TBC1 domain family member 1 (Tbc1d1) in Mus musculus

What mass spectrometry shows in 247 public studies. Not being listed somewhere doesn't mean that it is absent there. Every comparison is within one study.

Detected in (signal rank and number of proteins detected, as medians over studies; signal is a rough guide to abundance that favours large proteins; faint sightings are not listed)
• lymph node T cells	#860 of 7000 (1 study)
• glomeruli	#1300 of 9700 (1 study)
• late 1-cell embryo	#1000 of 5200 (2 studies, 830 to 1200)
• MII oocytes	#1100 of 5200 (2 studies, 880 to 1200)
• late 2-cell embryo	#1100 of 5200 (2 studies, 960 to 1200)
• activated CD4+ T cells	#1100 of 4600 (2 studies, 1000 to 1100)
• induced regulatory T cells	#960 of 3800 (1 study)
• B cells	#1200 of 6000 (3 studies, 1200 to 1800)
• ML-1 cells	#1400 of 7000 (1 study)
• round spermatids	#1300 of 5200 (1 study)
• activated B cells	#1600 of 7800 (2 studies, 1300 to 1900)
• spleen B cells	#1500 of 5900 (2 studies, 1300 to 1600)
• intestinal smooth muscle	#630 of 960 (1 study)
• testis	#1700 of 6600 (6 studies, 860 to 2300)
• pericytes	#1500 of 5000 (1 study)
• Th2 cells	#1800 of 7200 (2 studies, 1600 to 1900)
• full-grown oocytes	#1400 of 4200 (1 study)
• quadriceps muscle	#1500 of 4700 (2 studies, 1300 to 1600)
• naive CD4+ T cells	#1400 of 4200 (2 studies, 1000 to 1700)
• MutuDC cells	#1800 of 6400 (1 study)
• B16-F10 cells	#1900 of 7400 (1 study)
• activated splenocytes	#1600 of 5000 (1 study)
• cytotoxic T cells	#1900 of 6600 (5 studies, 900 to 3400)
• lung fibroblasts	#2000 of 7100 (1 study)
• pancreatic islets	#2000 of 7200 (4 studies, 1600 to 3100)
• mast cells	#2000 of 6600 (1 study)
• gastrocnemius muscle	#1600 of 4100 (3 studies, 1000 to 2400)
• lung neutrophils	#1600 of 4200 (1 study)
• MIN6 cells	#1900 of 5600 (2 studies, 1900 to 2000)
• mini-oocytes	#2000 of 6000 (1 study)
• E0771 cells	#2100 of 6000 (1 study)
• somites	#2400 of 7500 (1 study)
• anterior presomitic mesoderm	#2400 of 7500 (1 study)
• bone marrow neutrophils	#1800 of 4000 (3 studies, 1400 to 2000)
• CD4+ T cells	#2400 of 7100 (7 studies, 1300 to 3500)
• embryo	#2100 of 5400 (2 studies, 880 to 3300)
• posterior presomitic mesoderm	#2500 of 7400 (1 study)
• naive CD8+ T cells	#2000 of 4700 (2 studies, 1600 to 2400)
• Th17 cells	#2300 of 6000 (1 study)
• liver sinusoidal endothelial cells	#2400 of 6500 (1 study)
• intestinal crypts	#2000 of 4100 (1 study)
• MH22a cells	#2500 of 6300 (1 study)
• liver endothelial cells	#2000 of 4100 (1 study)
• T cells	#2500 of 6100 (3 studies, 2100 to 2600)
• lung tumor	#2200 of 5000 (2 studies, 1800 to 2700)
• spleen T cells	#1800 of 3300 (1 study)
• bEnd.3 cells	#2300 of 5300 (2 studies)
• peritoneal mast cells	#2200 of 4700 (1 study)
• marginal zone B cells	#2200 of 4900 (1 study)
• splenic marginal zone B cells	#2300 of 4900 (1 study)
• oocytes	#1900 of 3600 (4 studies, 850 to 3900)
• tibialis anterior muscle	#1600 of 2500 (2 studies, 1300 to 1900)
• 1-cell embryo	#1600 of 2500 (1 study)
• CD8+ T cells	#2700 of 6800 (10 studies, middle half 2200 to 2900)
• GT1-7 cells	#2000 of 3700 (1 study)
• natural killer cells	#2200 of 4600 (1 study)
• right atrium	#2500 of 5500 (2 studies, 1600 to 3400)
• lineage-negative bone marrow cells	#2100 of 4000 (1 study)
• kidney glomerulus	#3200 of 8800 (1 study)
• LM3 cells	#2600 of 5800 (1 study)
• small cell lung cancer cells	#2600 of 5700 (1 study)
• C2C12 cells	#2700 of 6100 (2 studies, 2300 to 3100)
• spleen	#2800 of 6600 (9 studies, middle half 2100 to 3700)
• embryonic fibroblasts	#2800 of 6800 (12 studies, middle half 2200 to 3800)
• primary myoblasts	#2700 of 6000 (1 study)
• gonadal white adipocytes	#3100 of 7600 (1 study)
• γδT17 cells	#2800 of 6100 (1 study)
• blood myeloid cells	#2800 of 6000 (1 study)
• glomerulus	#2800 of 6100 (3 studies, 2700 to 2900)
• spinal cord macrophages	#3300 of 8400 (1 study)
• kidney	#2800 of 5900 (17 studies, middle half 2300 to 3000)
• kidney medullary cells	#2400 of 4200 (1 study)
• skeletal muscle	#2300 of 3700 (7 studies, 880 to 3000)
• kidney tubules	#2900 of 6100 (2 studies, 2800 to 3000)
• colon epithelial cells	#3100 of 6800 (3 studies, 2000 to 3700)
• lung adenocarcinoma cells	#2800 of 5500 (1 study)
• muscle	#2300 of 3500 (1 study)
• muscle-tendon junction	#2200 of 3400 (1 study)
• podocytes	#2800 of 5500 (2 studies, 2500 to 3200)
• left atrium	#2800 of 5300 (2 studies, 2200 to 3400)
• bone marrow pro/pre-B cells	#2500 of 4200 (1 study)
• brain endothelial cells	#3400 of 7200 (1 study)
• small intestine	#3300 of 6900 (1 study)
• intestine	#3500 of 7800 (2 studies, 2200 to 4900)
• thoracic aorta	#3600 of 7900 (1 study)
• ovary	#3700 of 7900 (1 study)
• Ba/F3 cells	#3000 of 5300 (2 studies, 3000 to 3100)
• C2C12 myotubes	#2600 of 3800 (3 studies, 2200 to 3000)
• bone marrow inflammatory monocytes	#3500 of 6700 (1 study)
• peritoneal exudate cells	#3000 of 4700 (1 study)
• muscle stem cells	#3300 of 5900 (2 studies, 2400 to 4200)
• colon	#3900 of 8200 (4 studies, 3300 to 5000)
• spermatogonia	#2900 of 4600 (1 study)
• bone marrow-derived macrophages	#3500 of 6400 (4 studies, 2000 to 3700)
• brain	#3900 of 7700 (4 studies, 2900 to 5400)
• heart	#3200 of 4900 (1 study)
• hepatoma cells	#4200 of 8600 (1 study)
• epididymal white adipose tissue	#3000 of 4400 (1 study)
• soleus muscle	#3200 of 5000 (3 studies, 2800 to 3400)
• lung	#3800 of 6800 (10 studies, middle half 3200 to 4100)
• LLC cells	#3400 of 5500 (1 study)
• mIMCD3 cells	#3400 of 5400 (1 study)
• stomach	#4100 of 7700 (3 studies, 3800 to 4300)
• cancer-associated fibroblasts	#3500 of 5500 (1 study)
• NIH-3T3 cells	#3900 of 6800 (1 study)
• femur	#3800 of 6200 (1 study)
• NSC-34 cells	#3900 of 6300 (1 study)
• head	#3700 of 5800 (1 study)
• hippocampus	#3900 of 6500 (7 studies, 2100 to 5100)
• iKras PDAC cells	#3500 of 5100 (1 study)
• tenocytes	#3900 of 6200 (1 study)
• forearm bone	#3900 of 6400 (1 study)
• hippocampal neurons	#4500 of 8000 (1 study)
• cultured microglia	#4200 of 7000 (1 study)
• pelvis	#3900 of 6100 (1 study)
• N9 microglia	#4000 of 6300 (1 study)
• cortical astrocytes	#4100 of 6500 (1 study)
• liver	#4500 of 7800 (5 studies, 3600 to 6200)
• diaphragm	#4000 of 6100 (1 study)
• cerebral cortex	#4800 of 8600 (1 study)
• thymus	#4600 of 7900 (2 studies, 4300 to 5000)
• brown adipose tissue	#4300 of 6600 (2 studies, 3100 to 5500)
• large intestine	#4500 of 7300 (1 study)
• bone marrow	#4600 of 7600 (2 studies, 4200 to 5100)
• embryonic stem cells	#4500 of 7200 (5 studies, 3400 to 5000)
• blood progenitor cells	#4900 of 8300 (1 study)
• pancreatic cancer cells	#4600 of 7100 (1 study)
• Hepa 1-6 cells	#5100 of 7800 (1 study)
• pluripotent stem cells	#4900 of 7000 (1 study)
• pancreas	#5200 of 7900 (1 study)
• striatum	#5400 of 8800 (1 study)
• primary neurons	#5600 of 9200 (1 study)
• IMG microglial cells	#5100 of 7700 (2 studies, 4800 to 5500)
• cortical neurons	#5400 of 8600 (1 study)
• visceral adipose tissue	#5600 of 8700 (1 study)
• thalamus	#5600 of 8800 (1 study)
• subcutaneous adipose tissue	#5700 of 8700 (1 study)
• microglia	#5700 of 8500 (2 studies, 4800 to 6700)

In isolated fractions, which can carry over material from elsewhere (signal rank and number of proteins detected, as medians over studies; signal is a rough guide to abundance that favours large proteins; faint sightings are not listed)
• gastrocnemius muscle, soluble fraction	#800 of 4300 (1 study)

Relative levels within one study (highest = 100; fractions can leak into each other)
• right atrium 100, left atrium 41, right ventricle 3, left ventricle 1
• kidney 100, brain 40, liver 21
• late 1-cell embryo 100, MII oocytes 95, late 2-cell embryo 85, 4-cell embryo 79, down to blastocyst 23
• kidney 100, brain 38, liver 34
• fractions of neural stem cells: cytosol 100, whole 84, nucleus 42

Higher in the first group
• C. rodentium-attached vs non-attached cells, wild-type infection at 6 dpi, in EpCAM+ colonic epithelial cells sorted from distal colon of C57BL/6 mice: 1.6x (n=3)
• C. rodentium-attached vs non-attached cells, CRM12 infection at 6 dpi, in EpCAM+ colonic epithelial cells sorted from distal colon of C57BL/6 mice: 1.4x (n=3)
• day 4 neutrophils vs day 0 progenitors, control cells, in neutrophils differentiated from mouse Hoxb8 cells for 4 days vs mouse Hoxb8 cell-derived progenitors, before differentiation: 2.4x (n=3)
• Pam3CSK4 (100 ng/mL, 6 h) vs untreated, in immortalized bone-marrow-derived macrophages from mice: 3.6x (n=3)
• extracellular Kdo2-lipid A (1 ng/mL, 24 h) vs untreated, in immortalized bone-marrow-derived macrophages from mice: 3.8x (n=3)
• transfected Kdo2-lipid A (1 ng/mL, 24 h) vs untreated, in immortalized bone-marrow-derived macrophages from mice: 2.5x (n=3)
• Pam3CSK4 priming then transfected Kdo2-lipid A vs untreated, in immortalized bone-marrow-derived macrophages from mice: 3.9x (n=3)
• Pam3CSK4 priming then transfected lipid IVa vs untreated, in immortalized bone-marrow-derived macrophages from mice: 6x (n=3)
• Foxn1 overexpression vs GFP control, both in normoxia, in cultured mouse keratinocytes co-cultured with dermal fibroblasts: 2x
• ethanol vs untreated, in wild-type cells, in mouse kidney medullary (KM) cells: 2.8x (n=3)
• CDAHFD vs regular chow, in liver of mice: 1.6x (n=6)
• CCl4 vs olive oil control, in liver of male C57BL/6 mice: 1.4x (n=3)
• advanced NASH (fibrotic) vs normal, in liver of mice: 2.4x (n=8)
• hepatocyte-specific Atg7 knockout vs control, in cytoplasmic fraction of livers from 3-month-old C57BL/6 mice: 7.2x
• Neisseria OMVs (50 µg/mL, 24 h) vs PBS, in mouse macrophages in culture: 1.9x (n=3)
• poly(I:C) (10 µg/ml, 24 h) vs untrained, in macrophages differentiated in culture from mouse Hoxb8 progenitors with M-CSF: 1.5x (n=4)
• APP NL-G-F knock-in vs wild type, 6 months old, in CD11b-positive microglia isolated from cerebrum of mice: 7.1x (n=3)
• APP NL-G-F knock-in vs wild type, 12 months old, in CD11b-positive microglia isolated from cerebrum of mice: quantified only in APP-KI 12 mo (n=3)
• postnatal day 15 vs day 10, in oocytes isolated from mouse ovaries: 2.6x (n=6)
• Pkp2 conditional knockout vs control, in right ventricle of mice: 1.3x (n=5)
• 4 weeks vs 1 week of age, in spleen of C57BL/6J mice: 2.8x (n=10)

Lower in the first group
• activated vs naive, in primary B cells from mouse lymph nodes: 1.9x (n=3)
• anti-IgM (40 h) vs naive, in B cells purified from lymph nodes of adult C57BL/6 mice: 1.6x (n=3)
• Zbed6 knockout vs wild type, in C2C12 mouse myoblast cells: 1.6x
• CD3/CD28 activation for 24 h vs non-stimulated, empty vector, in primary CD4+ T cells from mice transduced with an empty vector: 1.7x (n=4)
• CD3/CD28 activation for 48 h vs non-stimulated, empty vector, in primary CD4+ T cells from mice transduced with an empty vector: 1.9x (n=4)
• CD3/CD28 stimulation for 48 h vs not stimulated, Foxk1 knockout, in CD8+ T cells from wild-type mice: 1.8x (n=4)
• cycloheximide (12 h) vs untreated (12 h), in cultured early preimplantation embryos of mice: 1.6x (n=2)
• COX10 knockout vs wild type, in gastrocnemius muscle of adult male mice: 2.2x (n=3)
• 4F mini-oocytes (day 21) vs in vivo fully grown oocytes, in oocyte-like cells (mini-oocytes) induced in culture from mouse embryonic stem cells vs fully grown oocytes collected from ovaries of mice: 1.7x (n=3)
• 8F mini-oocytes (day 21) vs in vivo fully grown oocytes, in oocyte-like cells (mini-oocytes) induced in culture from mouse embryonic stem cells vs fully grown oocytes collected from ovaries of mice: 1.7x (n=3)
• p300/CBP double knockout (day 3) vs wild type, in tibialis anterior skeletal muscle of adult mice: 1.6x (n=3)
• p300/CBP double knockout (day 5) vs wild type, in tibialis anterior skeletal muscle of adult mice: 2x (n=3)
• smooth muscle-specific LRP1 knockout vs wild type, in superior mesenteric artery of 14-week-old mice: quantified only in wild type (n=4)

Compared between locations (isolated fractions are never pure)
• MoVes vs large EVs, in extracellular vesicles from mouse 4T1 breast cancer cells: 8x lower (n=3)
• kidney vs brain, in Mus musculus: 2.5x higher (n=2)
• kidney vs brain, in Mus musculus: 2.6x higher (n=2)
• kidney vs liver, ZT10, in Mus musculus nuclear extract: 17x higher (n=3)
• left atrium vs left ventricle, in heart tissue of mice: 32x higher (n=3)
• liver vs brain, in Mus musculus: 1.9x lower (n=2)
• nucleus vs whole cell input, in mouse neural stem cells: 2x lower (n=4)
• nucleus vs cytosol, in mouse neural stem cells: 2.3x lower (n=4)
• sorted mast cells vs total peritoneal exudate cells, in Mus musculus: 2.7x higher (n=6)
• podocytes vs endothelial cells, in Mus musculus: 2x higher (n=5)
• right atrium vs right ventricle, in heart tissue of mice: 32x higher (n=3)
• thymus vs spleen, in Mus musculus: 2.1x lower (n=3)

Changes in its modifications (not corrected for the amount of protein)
• S231 phosphorylation (Q60949): TNF vs untreated, both insulin-stimulated, in mouse 3T3-L1 adipocytes differentiated in culture: 2x higher (n=4)
• S231 phosphorylation (Q60949): antimycin A vs untreated, both insulin-stimulated, in mouse 3T3-L1 adipocytes differentiated in culture: 1.8x higher (n=4)
• S231 phosphorylation (Q60949): JAK2 V617F vs wild-type JAK2, both untreated, in mouse Ba/F3 pro-B cells expressing JAK2: 1.8x lower (n=4)
• S231 phosphorylation (Q60949): ruxolitinib and EPO vs EPO alone, wild-type JAK2, in mouse Ba/F3 pro-B cells expressing JAK2: 1.6x lower (n=4)
• S231 phosphorylation (Q60949): quizartinib (24 h) vs untreated, in mouse Ba/F3 cells expressing FLT3-ITD with the insertion in the juxtamembrane domain: 1.6x higher (n=4)
• S231 phosphorylation (Q60949): 32 °C vs 37 °C, both in 350 mOsm/l medium, in quiescent primary lung fibroblasts from mice, grown to confluence in culture: 1.5x lower (n=2)
• S489 phosphorylation (Q60949): TrkC D240A;D242A knock-in vs wild type, in cortex of 4-6 week-old mice: 1.3x higher (n=4)
• S489 phosphorylation (Q60949): 4OHT induction of cRAF-ErT2 (2 h) vs non-induced, both with DMSO, in Erk1-knockout, Erk2-null mouse embryonic stem cells expressing analogue-sensitive Erk2 Q103A and inducible cRAF-ErT2: 4.8x higher (n=3)
• S489 phosphorylation (Q60949): 1-NM-PP1 vs DMSO pretreatment, both with 4OHT induction, in Erk1-knockout, Erk2-null mouse embryonic stem cells expressing analogue-sensitive Erk2 Q103A and inducible cRAF-ErT2: 2.4x lower (n=3)
• S489 phosphorylation (Q60949): Fgfr2 lacking exon 18 vs full-length Fgfr2, in mouse NMuMG mammary epithelial cells stably expressing the indicated construct: 2.2x higher (n=4)
• S497 phosphorylation (Q60949): compound 258 (2 h) vs vehicle (2 h), in muscle bundles of mice: 6.2x higher (n=5)
• S497 phosphorylation (Q60949): compound 258 (30 min) vs vehicle (30 min), in muscle bundles of mice: 5.1x higher (n=5)
• S521 phosphorylation (Q60949): 32 °C vs 37 °C, both in 350 mOsm/l medium, in quiescent primary lung fibroblasts from mice, grown to confluence in culture: 2.1x lower (n=2)
• S592 phosphorylation (UID119075): 0.1 Gy X-rays vs unirradiated, 0.5 h after irradiation, in mouse IB10 embryonic stem cells: 1.7x lower (n=6)
• S607 phosphorylation (UID119076): 0.1 Gy X-rays vs unirradiated, 0.5 h after irradiation, in mouse IB10 embryonic stem cells: 1.9x lower (n=6)
• S608 phosphorylation (Q60949): ruxolitinib and EPO vs EPO alone, wild-type JAK2, in mouse Ba/F3 pro-B cells expressing JAK2: 2.1x higher (n=4)
• S608 phosphorylation (Q60949): compound 258 (30 min) vs vehicle (30 min), in muscle bundles of mice: 1.8x lower (n=5)
• S621 phosphorylation (Q60949): JAK2 V617F vs wild-type JAK2, both untreated, in mouse Ba/F3 pro-B cells expressing JAK2: 11x lower (n=4)
• S621 phosphorylation (Q60949): HBSS starvation (1 h) vs fed DMEM, in ULK1-re-expressing cells, in ULK1/ULK2 double knockout mouse embryonic fibroblasts: 1.8x higher (n=5)
• S621 phosphorylation (UID48389): 1 Gy X-rays vs unirradiated, 5 min after irradiation, in mouse IB10 embryonic stem cells: 3.3x lower (n=6)
• S621 phosphorylation (Q60949): 32 °C vs 37 °C, both in 350 mOsm/l medium, in quiescent primary lung fibroblasts from mice, grown to confluence in culture: 2x lower (n=2)
• S621 phosphorylation (Q60949): Fgfr2 lacking exon 18 overexpression vs GFP, in mouse NMuMG mammary epithelial cells stably expressing the indicated construct: 2.9x higher (n=4)
• S621 phosphorylation (Q60949): Fgfr2 lacking exon 18 vs full-length Fgfr2, in mouse NMuMG mammary epithelial cells stably expressing the indicated construct: 2x higher (n=4)
• S697 phosphorylation (Q60949): TrkC D240A;D242A knock-in vs wild type, in cortex of 4-6 week-old mice: 1.3x lower (n=4)
• T1242 phosphorylation (Q60949): JAK2 V617F vs wild-type JAK2, both untreated, in mouse Ba/F3 pro-B cells expressing JAK2: 1.8x lower (n=4)
• T1242 phosphorylation (Q60949): EPO vs untreated, wild-type JAK2, in mouse Ba/F3 pro-B cells expressing JAK2: 2x lower (n=4)
• T739 phosphorylation (Q60949): ruxolitinib and EPO vs EPO alone, wild-type JAK2, in mouse Ba/F3 pro-B cells expressing JAK2: 1.7x lower (n=4)
• T739 phosphorylation (UID67871): 0.1 Gy X-rays vs unirradiated, 24 h after irradiation, in mouse IB10 embryonic stem cells: 2.4x lower (n=6)
• T739 phosphorylation (Q60949): high KCl (56 mM, 5 min) vs low KCl (5.6 mM, 5 min), in cultured hippocampal neurons from mouse embryos (DIV21): 1.4x lower (n=4)